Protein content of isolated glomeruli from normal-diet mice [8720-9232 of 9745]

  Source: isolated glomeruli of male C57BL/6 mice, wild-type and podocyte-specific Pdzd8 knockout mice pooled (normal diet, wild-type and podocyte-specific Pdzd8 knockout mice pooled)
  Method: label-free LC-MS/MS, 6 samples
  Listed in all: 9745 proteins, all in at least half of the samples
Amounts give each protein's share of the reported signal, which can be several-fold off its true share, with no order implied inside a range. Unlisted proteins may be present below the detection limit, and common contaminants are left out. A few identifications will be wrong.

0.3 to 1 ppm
gene_name,protein_name
Aasdh,Beta-alanine-activating enzyme
Abcc10,ATP-binding cassette sub-family C member 10
Abhd17c,Alpha/beta hydrolase domain-containing protein 17C
Actmap,Actin maturation protease
Adamtsl4,ADAMTS-like protein 4
Adap1,ArfGAP with dual PH domains 1
Adat3,Probable inactive tRNA-specific adenosine deaminase-like protein 3
Adcy3,Adenylate cyclase type 3
Adgra3,Adhesion G protein-coupled receptor A3
Adgrl1,Adhesion G protein-coupled receptor L1
Adipor1,Adiponectin receptor protein 1
Agt,Angiotensinogen
Aif1,Allograft inflammatory factor 1
Ak6,Adenylate kinase isoenzyme 6
Alox5,Polyunsaturated fatty acid 5-lipoxygenase
Amer1,APC membrane recruitment protein 1
Ang,Angiogenin
Angptl6,Angiopoietin-related protein 6
Ankrd52,Serine/threonine-protein phosphatase 6 regulatory ankyrin repeat subunit C
Ap4s1,AP-4 complex subunit sigma-1
Apobec1,C->U-editing enzyme APOBEC-1
Apof,Apolipoprotein F
Arhgap15,Rho GTPase-activating protein 15
Arhgap9,ArhGAP9
Arhgef37,Rho guanine nucleotide exchange factor 37
Arid3a,AT-rich interactive domain-containing protein 3A
Arl4c,ADP-ribosylation factor-like protein 4C
Arnt2,Aryl hydrocarbon receptor nuclear translocator 2
Art4,Ecto-ADP-ribosyltransferase 4
Asb1,Ankyrin repeat and SOCS box protein 1
Asb13,Ankyrin repeat and SOCS box protein 13
Asb9,Ankyrin repeat and SOCS box protein 9
Atg4a,Cysteine protease ATG4A
Atp13a2,Polyamine-transporting ATPase 13A2
Atrip,ATR-interacting protein
B3galnt2,"UDP-GalNAc:beta-1,3-N-acetylgalactosaminyltransferase 2"
B3gnt8,"UDP-GlcNAc:betaGal beta-1,3-N-acetylglucosaminyltransferase 8"
B4galnt1,"Beta-1,4 N-acetylgalactosaminyltransferase 1"
B9d1,B9 domain-containing protein 1
Bace1,Beta-secretase 1
Bahcc1,BAH and coiled-coil domain-containing protein 1
Baiap2l2,BAR/IMD domain-containing adapter protein 2-like 2
Baiap3,BAI1-associated protein 3
Bcat1,"Branched-chain-amino-acid aminotransferase, cytosolic"
Bend7,BEN domain-containing protein 7
Boc,Brother of CDO
Bspry,B box and SPRY domain-containing protein
Btk,Tyrosine-protein kinase BTK
C1qtnf2,Complement C1q tumor necrosis factor-related protein 2
Ca14,Carbonic anhydrase 14
Cacnb2,Voltage-dependent L-type calcium channel subunit beta-2
Camta2,Calmodulin-binding transcription activator 2
Cbfa2t3,Protein CBFA2T3
Cbr2,Carbonyl reductase [NADPH] 2
Ccdc15,Coiled-coil domain-containing protein 15
Ccdc8,Coiled-coil domain-containing protein 8 homolog
Ccndbp1,Cyclin-D1-binding protein 1
Cd274,Programmed cell death 1 ligand 1
Cdhr5,Cadherin-related family member 5
Cenpb,Major centromere autoantigen B
Cep70,Centrosomal protein of 70 kDa
Cep76,Centrosomal protein of 76 kDa
Cep95,Centrosomal protein of 95 kDa
Ces2b,Carboxylic ester hydrolase
Ces3a,Carboxylesterase 3A
Chfr,E3 ubiquitin-protein ligase CHFR
Chrnb1,Acetylcholine receptor subunit beta
Chst1,Carbohydrate sulfotransferase 1
Chst2,Carbohydrate sulfotransferase 2
Chst7,Carbohydrate sulfotransferase 7
Chsy1,Chondroitin sulfate synthase 1
Clcn4,H(+)/Cl(-) exchange transporter 4
Clk1,Dual specificity protein kinase CLK1
Clk2,Dual specificity protein kinase CLK2
Clk4,Dual specificity protein kinase CLK4
Cln3,Battenin
Cmklr1,Chemerin-like receptor 1
Cmtr2,Cap-specific mRNA (nucleoside-2'-O-)-methyltransferase 2
Cnot6,CCR4-NOT transcription complex subunit 6
Colec10,Collectin-10
Cox11,"Cytochrome c oxidase assembly protein COX11, mitochondrial"
Cox18,"Cytochrome c oxidase assembly protein COX18, mitochondrial"
Cpb2,Carboxypeptidase B2
Cramp1,Protein cramped-like
Cyp1b1,Cytochrome P450 1B1
Cyp2d34,Cytochrome P450
Cyp2j13,"Cytochrome P450, family 2, subfamily j, polypeptide 13"
Cyp39a1,24-hydroxycholesterol 7-alpha-hydroxylase
Cyp4f14,Leukotriene-B4 omega-hydroxylase 3
Cyp4f3,Cytochrome P450 4F3
Cyth4,Cytohesin-4
Dalrd3,DALR anticodon-binding domain-containing protein 3
Dap,Death-associated protein 1
Dcaf10,DDB1- and CUL4-associated factor 10
Dcbld2,"Discoidin, CUB and LCCL domain-containing protein 2"
Dctd,Deoxycytidylate deaminase
Dctpp1,dCTP pyrophosphatase 1
Ddo,D-aspartate oxidase
Ddx19b,RNA helicase
Ddx60,DExD/H box helicase 60
Deaf1,Deformed epidermal autoregulatory factor 1 homolog
Dennd2c,DENN domain-containing protein 2C
Depdc7,DEP domain-containing protein 7
Dgcr6,Protein DGCR6
Dmtf1,Cyclin-D-binding Myb-like transcription factor 1
Dnajc27,DnaJ homolog subfamily C member 27
Dnase2,Deoxyribonuclease-2-alpha
Dpyd,Dihydropyrimidine dehydrogenase [NADP(+)]
Dpysl5,Dihydropyrimidinase-related protein 5
Dusp9,Dual specificity protein phosphatase
Dync2i2,Cytoplasmic dynein 2 intermediate chain 2
Dynlt2b,Dynein light chain Tctex-type protein 2B
Dzip3,E3 ubiquitin-protein ligase DZIP3
Ear6,Ear6 protein
Ednra,Endothelin-1 receptor
Eef1a2,Elongation factor 1-alpha 2
Egfem1,EGF-like and EMI domain-containing protein 1
Egfl8,Epidermal growth factor-like protein 8
Elf4,ETS-related transcription factor Elf-4
Emx1,Homeobox protein EMX1
Endov,Endonuclease V
Enpp2,Autotaxin
Entpd7,Ectonucleoside triphosphate diphosphohydrolase 7
Ercc6,DNA excision repair protein ERCC-6
Eri1,3'-5' exoribonuclease 1
Esrp2,Epithelial splicing regulatory protein 2
Etv3,ETS translocation variant 3
Fam135b,Protein FAM135B
Fam13b,Protein FAM13B
Fam53b,Protein FAM53B
Fastkd5,"FAST kinase domain-containing protein 5, mitochondrial"
Fbp2,"Fructose-1,6-bisphosphatase isozyme 2"
Fhip2b,FHF complex subunit HOOK-interacting protein 2B
Fkbp6,Inactive peptidyl-prolyl cis-trans isomerase FKBP6
Fmc1,Protein FMC1 homolog
Fnip2,Folliculin-interacting protein 2
Foxd1,Forkhead box protein D1
Foxd2,Forkhead box protein D2
Foxo4,Forkhead box protein O4
Frem1,FRAS1-related extracellular matrix protein 1
Fxyd6,FXYD domain-containing ion transport regulator 6
Fzd6,Frizzled-6
Galnt14,Polypeptide N-acetylgalactosaminyltransferase 14
Gemin7,Gem-associated protein 7
Gimap3,GTPase IMAP family member 3
Glrx2,"Glutaredoxin-2, mitochondrial"
Gm10033,Predicted gene 10033
Gm14325,Predicted gene 14325
Gm49359,"Predicted gene, 49359"
Gm4952,Glycine N-acyltransferase-like protein
Gm6614,Solute carrier organic anion transporter family member
Gm7298,Predicted gene 7298
Gnb1l,Guanine nucleotide-binding protein subunit beta-like protein 1
Gprasp3,G protein-coupled receptor associated sorting protein 3
Gramd2b,GRAM domain-containing protein 2B
Gstcd,Glutathione S-transferase C-terminal domain-containing protein
Gstm3,Glutathione S-transferase Mu 3
H2-T24,"Histocompatibility 2, T region locus 24"
Hbb-bh1,Hemoglobin subunit beta-H1
Hectd2,Probable E3 ubiquitin-protein ligase HECTD2
Hexim2,Protein HEXIM2
Hgfac,Hepatocyte growth factor activator serine protease
Hhatl,Protein-cysteine N-palmitoyltransferase HHAT-like protein
Hipk2,Homeodomain-interacting protein kinase 2
Hook2,Protein Hook homolog 2
Hoxa7,Homeobox protein Hox-A7
Hoxd10,Homeobox protein Hox-D10
Hoxd8,Homeobox protein Hox-D8
Hps4,BLOC-3 complex member HPS4
Hrh1,Histamine H1 receptor
Hs6st1,Heparan-sulfate 6-O-sulfotransferase 1
Iffo1,Non-homologous end joining factor IFFO1
Ifit3b,Interferon-induced protein with tetratricopeptide repeats 3B
Ift57,Intraflagellar transport protein 57 homolog
Ighv1-62-2,Immunoglobulin heavy variable 1-62-2
Ighv1-78,Immunoglobulin heavy variable 1-78
Ighv10-3,Immunoglobulin heavy variable V10-3
Ighv14-2,Immunoglobulin heavy variable 14-2
Ighv2-5,Immunoglobulin heavy variable 2-5
Ighv5-16,Immunoglobulin heavy variable 5-16
Ighv5-17,Immunoglobulin heavy variable 5-17
Ighv5-9-1,Immunoglobulin heavy variable 5-9-1
Igkv8-24,Immunoglobulin kappa chain variable 8-24
Igsf3,Immunoglobulin superfamily member 3
Il17rd,Interleukin-17 receptor D
Imp4,U3 small nucleolar ribonucleoprotein protein IMP4
Inhca,Inhibitor of carbonic anhydrase
Ino80e,INO80 complex subunit E
Ipmk,Inositol polyphosphate multikinase
Irf7,Interferon regulatory factor 7
Isg20,Interferon-stimulated gene 20 kDa protein
Itih5,Inter-alpha-trypsin inhibitor heavy chain H5
Jrkl,Jerky protein homolog-like
Kansl1l,KAT8 regulatory NSL complex subunit 1-like protein
Kat2a,Histone acetyltransferase KAT2A
Katnbl1,KATNB1-like protein 1
Kctd3,BTB/POZ domain-containing protein KCTD3
Kiaa0753,Protein moonraker
Kics2,KICSTOR subunit 2
Kif21b,Kinesin-like protein KIF21B
Kif26a,Kinesin-like protein KIF26A
Klf12,Krueppel-like factor 12
Klf7,Krueppel-like factor 7
Klhdc10,Kelch domain-containing protein 10
Klhdc3,Kelch domain-containing protein 3
Klhdc8b,Kelch domain-containing protein 8B
Klhl8,Kelch-like protein 8
Klkb1,Plasma kallikrein
Kremen1,Kremen protein 1
Krt19,"Keratin, type I cytoskeletal 19"
Lca5,Lebercilin
Lcp2,Lymphocyte cytosolic protein 2
Leng9,Leukocyte receptor cluster member 9
Llph,Protein LLP homolog
Lnx1,E3 ubiquitin-protein ligase LNX
Lpxn,Leupaxin
Lrch2,Leucine-rich repeat and calponin homology domain-containing protein 2
Lrp10,Low-density lipoprotein receptor-related protein 10
Lrrc7,Leucine-rich repeat-containing protein 7
Lysmd3,LysM and putative peptidoglycan-binding domain-containing protein 3
Lyz2,Lysozyme C-2
Maf,Transcription factor Maf
Maml1,Mastermind-like protein 1
Maml3,Mastermind-2
Map3k15,Mitogen-activated protein kinase kinase kinase 15
Mapkapk3,MAP kinase-activated protein kinase 3
Marchf8,E3 ubiquitin-protein ligase MARCHF8
Mbp,Myelin basic protein
Mbtd1,MBT domain-containing protein 1
Mcoln1,Mucolipin-1
Mcts2,Malignant T-cell-amplified sequence 2
Med29,Mediator of RNA polymerase II transcription subunit 29
Metrnl,Meteorin-like protein
Mfsd4a,Major facilitator superfamily domain-containing protein 4A
Miga1,Mitoguardin 1
Mitf,Microphthalmia-associated transcription factor
Mmachc,Cyanocobalamin reductase / alkylcobalamin dealkylase
Mmadhc,Cobalamin trafficking protein CblD
Mmrn1,Multimerin-1
Mnt,Max-binding protein MNT
Mob3b,MOB kinase activator 3B
Mpeg1,Macrophage-expressed gene 1 protein
Mrpl23,Large ribosomal subunit protein uL23m
Mrpl30,Large ribosomal subunit protein uL30m
Msrb1,Methionine-R-sulfoxide reductase B1
Mtfr1,Mitochondrial fission regulator 1
Mtmr7,Phosphatidylinositol-3-phosphate phosphatase MTMR7
Mus81,Structure-specific endonuclease subunit MUS81
Myl7,"Myosin regulatory light chain 2, atrial isoform"
Mylip,E3 ubiquitin-protein ligase MYLIP
Myo15b,Myosin XVB
Myoz1,Myozenin-1
Naif1,Nuclear apoptosis-inducing factor 1
Ncapg2,Condensin-2 complex subunit G2
Nckap1l,Nck-associated protein 1-like
Nebl,Nebulette
Nek6,Serine/threonine-protein kinase Nek6
Nphp4,Nephrocystin-4
Npy1r,Neuropeptide Y receptor type 1
Nr1h3,Oxysterols receptor LXR-alpha
Nr4a1,Nuclear receptor subfamily 4 group A member 1
Ntn1,Netrin-1
Nuak1,NUAK family SNF1-like kinase 1
Nubp1,Cytosolic Fe-S cluster assembly factor NUBP1
Nudt10,Diphosphoinositol polyphosphate phosphohydrolase 3-alpha
Nudt22,Uridine diphosphate glucose pyrophosphatase NUDT22
Nudt6,Nucleoside diphosphate-linked moiety X motif 6
Nxpe4,NXPE family member 4
Nxph3,Neurexophilin-3
Oasl1,2'-5'-oligoadenylate synthase-like protein 1
Obi1,ORC ubiquitin ligase 1
Ociad2,OCIA domain-containing protein 2
Ogfod2,2-oxoglutarate and iron-dependent oxygenase domain-containing protein 2
Ogfrl1,Opioid growth factor receptor-like protein 1
P01636,Ig kappa chain V-V region MOPC 149
P01843,Ig lambda-1 chain C region
Padi2,Protein-arginine deiminase type-2
Paqr5,Membrane progestin receptor gamma
Paqr7,Membrane progestin receptor alpha
Pde4b,Phosphodiesterase
Pde7a,"High affinity 3',5'-cyclic-AMP phosphodiesterase 7A"
Pdk4,"[Pyruvate dehydrogenase (acetyl-transferring)] kinase isozyme 4, mitochondrial"
Peg3,Paternally-expressed gene 3 protein
Pex11a,Peroxisomal membrane protein 11A
Pex11g,Peroxisomal membrane protein 11C
Pex2,Peroxisome biogenesis factor 2
Pgpep1,Pyroglutamyl-peptidase 1
Pheta1,Sesquipedalian-1
Phospho2,Pyridoxal phosphate phosphatase PHOSPHO2
Phyhipl,Phytanoyl-CoA hydroxylase-interacting protein-like
Pigm,"GPI alpha-1,4-mannosyltransferase I, catalytic subunit"
Pknox2,Homeobox protein PKNOX2
Plekhh1,Pleckstrin homology domain-containing family H member 1
Pmepa1,Protein TMEPAI
Pms1,"PMS1 homolog 1, mismatch repair system component"
Pola1,DNA polymerase alpha catalytic subunit
Pole4,DNA polymerase epsilon subunit 4
Polm,DNA-directed DNA/RNA polymerase mu
Polr3g,DNA-directed RNA polymerase III subunit RPC7
Pop7,Ribonuclease P protein subunit p20
Postn,Periostin
Ppp1r1b,Protein phosphatase 1 regulatory subunit 1B
Ppp1r3f,Protein phosphatase 1 regulatory subunit 3F
Prelid1,"PRELI domain-containing protein 1, mitochondrial"
Prim1,DNA primase small subunit
Prom1,Prominin-1
Prr5l,Proline-rich protein 5-like
Prxl2c,Peroxiredoxin-like 2C
Pskh1,Serine/threonine-protein kinase H1
Ptger4,Prostaglandin E2 receptor EP4 subtype
Ptrh1,Probable peptidyl-tRNA hydrolase
Q0VG49,Uncharacterized protein C15orf61 homolog
Q8K2W9,Uncharacterized protein C14orf93 homolog
Q8R3Y5,Uncharacterized protein C19orf47 homolog
Q8VCE4,Uncharacterized protein C9orf40 homolog
Q99KU6,Bombesin receptor-activated protein C6orf89 homolog
Q9CWB7,Glutaredoxin-like protein C5orf63 homolog
Rab20,Ras-related protein Rab-20
Rab25,Ras-related protein Rab-25
Rab38,Ras-related protein Rab-38
Rara,Retinoic acid receptor alpha
Rasal1,RasGAP-activating-like protein 1
Rbfa,"Putative ribosome-binding factor A, mitochondrial"
Rbms3,"RNA-binding motif, single-stranded-interacting protein 3"
Recql5,ATP-dependent DNA helicase Q5
Rffl,E3 ubiquitin-protein ligase rififylin
Rfx3,Transcription factor RFX3
Rgn,Regucalcin
Rhof,Rho-related GTP-binding protein RhoF
Rilpl2,RILP-like protein 2
Rnf10,E3 ubiquitin-protein ligase RNF10
Rnf130,E3 ubiquitin-protein ligase RNF130
Rnf144a,E3 ubiquitin-protein ligase RNF144A
Rnf150,RING finger protein 150
Rnf166,E3 ubiquitin-protein ligase RNF166
Rnf187,E3 ubiquitin-protein ligase RNF187
Rora,Nuclear receptor ROR-alpha
Rpgrip1l,Protein fantom
Rsc1a1,Regulatory solute carrier protein family 1 member 1
Rsl1,Regulator of sex limited protein 1
Rtn4rl1,Reticulon-4 receptor-like 1
Rxylt1,Ribitol-5-phosphate xylosyltransferase 1
Sall1,Sal-like protein 1
Sap30,Histone deacetylase complex subunit SAP30
Sash3,SAM and SH3 domain-containing protein 3
Sbno2,Protein strawberry notch homolog 2
Scn7a,Sodium channel protein type 7 subunit alpha
Sco1,"Protein SCO1 homolog, mitochondrial"
Senp2,Sentrin-specific protease 2
Serpina1c,Alpha-1-antitrypsin 1-3
Serpina3m,Serine protease inhibitor A3M
Serpine1,Plasminogen activator inhibitor 1
Sesn2,Sestrin-2
Setd5,Histone-lysine N-methyltransferase SETD5
Setd6,N-lysine methyltransferase SETD6
Sfxn4,Sideroflexin-4
Sgce,Epsilon-sarcoglycan
Sgtb,Small glutamine-rich tetratricopeptide repeat-containing protein beta
Siva1,Apoptosis regulatory protein Siva
Slc22a22,Solute carrier family 22 member 22
Slc22a28,"Predicted gene, EG434674"
Slc30a4,Probable proton-coupled zinc antiporter SLC30A4
Slc44a4,Choline transporter-like protein 4
Slc4a10,Sodium-driven chloride bicarbonate exchanger
Slc4a8,Electroneutral sodium bicarbonate exchanger 1
Slc5a11,Sodium/myo-inositol cotransporter 2
Slc7a9,"b(0,+)-type amino acid transporter 1"
Slc8a2,Sodium/calcium exchanger 2
Slco1a1,Solute carrier organic anion transporter family member 1A1
Slx4ip,Protein SLX4IP
Snapc1,snRNA-activating protein complex subunit 1
Snrnp35,U11/U12 small nuclear ribonucleoprotein 35 kDa protein
Socs6,Suppressor of cytokine signaling 6
Sox7,Transcription factor SOX-7
Sp140,Sp140 nuclear body protein
Spin4,Spindlin-4
Spint2,Kunitz-type protease inhibitor 2
Spop,Speckle-type POZ protein
Sprtn,DNA-dependent metalloprotease SPRTN
Spry1,Protein sprouty homolog 1
Srxn1,Sulfiredoxin-1
St14,Suppressor of tumorigenicity 14 protein homolog
St3gal5,"Lactosylceramide alpha-2,3-sialyltransferase"
St8sia1,"Alpha-N-acetylneuraminide alpha-2,8-sialyltransferase"
Stard4,StAR-related lipid transfer protein 4
Stk40,Serine/threonine-protein kinase 40
Stoml1,Stomatin-like protein 1
Sufu,Suppressor of fused homolog
Sulf1,Extracellular sulfatase Sulf-1
Sult1b1,Sulfotransferase 1B1
Sult2b1,Sulfotransferase 2B1
Susd5,Sushi domain-containing 5
Swsap1,ATPase SWSAP1
Sybu,Syntabulin
Tada2a,Transcriptional adapter 2-alpha
Taf15,"TAF15 RNA polymerase II, TATA box binding protein (TBP)-associated factor"
Tbc1d25,TBC1 domain family member 25
Tcf7l2,Transcription factor 7-like 2
Tctn1,Tectonic-1
Tctn3,Tectonic-3
Tef,Thyrotroph embryonic factor
Terf1,Telomeric repeat-binding factor 1
Tesc,Calcineurin B homologous protein 3
Tesl2,Testin
Tfec,Transcription factor EC
Tfpi,Tissue factor pathway inhibitor
Th,Tyrosine 3-monooxygenase
Thap1,THAP domain-containing protein 1
Them7,Novel Thioesterase superfamily domain and Saposin A-type domain containing protein (0610012H03Rik)
Tifa,TRAF-interacting protein with FHA domain-containing protein A
Tigd2,Tigger transposable element-derived protein 2
Tle2,Transducin-like enhancer protein 2
Tmco6,Transmembrane and coiled-coil domain-containing protein 6
Tmigd1,Transmembrane and immunoglobulin domain-containing protein 1
Tnfaip8l2,Tumor necrosis factor alpha-induced protein 8-like protein 2
Treml1,Trem-like transcript 1 protein
Trim12a,Tripartite motif-containing protein 12A
Trim13,E3 ubiquitin-protein ligase TRIM13
Trim30a,Tripartite motif-containing protein 30A
Trim44,Tripartite motif-containing protein 44
Trim62,E3 ubiquitin-protein ligase TRIM62
Trim68,E3 ubiquitin-protein ligase TRIM68
Trip13,Pachytene checkpoint protein 2 homolog
Trp53rka,Non-specific serine/threonine protein kinase
Trpc1,Short transient receptor potential channel 1
Trps1,Zinc finger transcription factor Trps1
Tsku,Tsukushi
Tspo,Translocator protein
Tspyl5,Testis-specific Y-encoded-like protein 5
Ttc32,Tetratricopeptide repeat protein 32
Ttc36,Tetratricopeptide repeat protein 36
Ttc39c,Tetratricopeptide repeat protein 39C
Ttll1,Polyglutamylase complex subunit TTLL1
Tusc2,Tumor suppressor candidate 2
Txlnb,Beta-taxilin
Ubtd2,Ubiquitin domain-containing protein 2
Ubxn8,UBX domain-containing protein 8
Ucp2,Dicarboxylate carrier UCP2
Ugt1a6,UDP-glucuronosyltransferase 1A6
Usp42,Ubiquitin carboxyl-terminal hydrolase 42
Vldlr,Very low-density lipoprotein receptor
Vma12,Vacuolar ATPase assembly protein VMA12
Vtcn1,V-set domain containing T-cell activation inhibitor 1
Wdr62,WD repeat-containing protein 62
Wdr72,WD repeat-containing protein 72
Ybx1,Y-box-binding protein 1
Yod1,Ubiquitin thioesterase OTU1
Ypel3,Protein yippee-like 3
Zbtb22,Zinc finger and BTB domain-containing protein 22
Zbtb39,Zinc finger and BTB domain-containing 39
Zbtb5,Zinc finger and BTB domain-containing protein 5
Zbtb7b,Zinc finger and BTB domain-containing protein 7B
Zc3h8,Zinc finger CCCH domain-containing protein 8
Zcchc17,Zinc finger CCHC domain-containing protein 17
Zcchc7,Zinc finger CCHC domain-containing protein 7
Zdhhc21,Palmitoyltransferase ZDHHC21
Zfat,Zinc finger protein ZFAT
Zfp395,Zinc finger protein 395
Zfp397,Zinc finger protein 397
Zfp809,Zinc finger protein 809
Zfp84,Zinc finger protein 84
Zfp866,Zinc finger protein 866
Zfp868,Zinc finger protein 868
Zfta,Zinc finger translocation-associated protein
Zmat1,Zinc finger matrin-type protein 1
Zmym6,"Zinc finger, MYM-type 6"
Znf276,Zinc finger protein 276
Znf277,Zinc finger protein 277
Znf329,Zinc finger protein 329
Znf330,Zinc finger protein 330
Znf551,Zinc finger protein 551
Znf830,Zinc finger protein 830
Zrsr2,U2 small nuclear ribonucleoprotein auxiliary factor 35 kDa subunit-related protein 2
Zswim9,Uncharacterized protein ZSWIM9
Zwint,Outer kinetochore KNL1 complex subunit ZWINT

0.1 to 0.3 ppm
gene,description
Anks4b,Ankyrin repeat and SAM domain-containing protein 4B
Btbd10,BTB/POZ domain-containing protein 10
Btg1,Protein BTG1
Cd1d2,Antigen-presenting glycoprotein CD1d2
Cfap300,Cilia- and flagella-associated protein 300
Cldn10,Claudin-10
Clec1b,C-type lectin domain family 1 member B
Cyp2j9,Cytochrome P450 CYP2J9
Entr1,Endosome-associated-trafficking regulator 1
Fbxw7,F-box/WD repeat-containing protein 7
Gch1,GTP cyclohydrolase 1
Ghr,Growth hormone receptor
Gkn2,Gastrokine-2
Gpatch2l,G patch domain-containing protein 2-like
Ikzf2,Zinc finger protein Helios
Il10rb,Interleukin-10 receptor subunit beta
Il3ra,Interleukin-3 receptor subunit alpha
Irf5,Interferon regulatory factor 5
Mboat1,Membrane-bound glycerophospholipid O-acyltransferase 1
Mdfic,MyoD family inhibitor domain-containing protein
Nlrc4,NLR family CARD domain-containing protein 4
Nme6,Nucleoside diphosphate kinase 6
Otub2,Ubiquitin thioesterase OTUB2
Phlpp2,PH domain leucine-rich repeat-containing protein phosphatase 2
Plekhd1,Pleckstrin homology domain-containing family D member 1
Pon1,Serum paraoxonase/arylesterase 1
Prim2,DNA primase large subunit
Rnf141,RING finger protein 141
Serpina1a,Alpha-1-antitrypsin 1-1
Serpinf1,Pigment epithelium-derived factor
Stac,SH3 and cysteine-rich domain-containing protein
Sytl2,Synaptotagmin-like protein 2
Thbs2,Thrombospondin-2
Themis2,Protein THEMIS2
Trim39,E3 ubiquitin-protein ligase TRIM39
Tro,Tro protein
Trub2,"Pseudouridylate synthase TRUB2, mitochondrial"
Tuft1,Tuftelin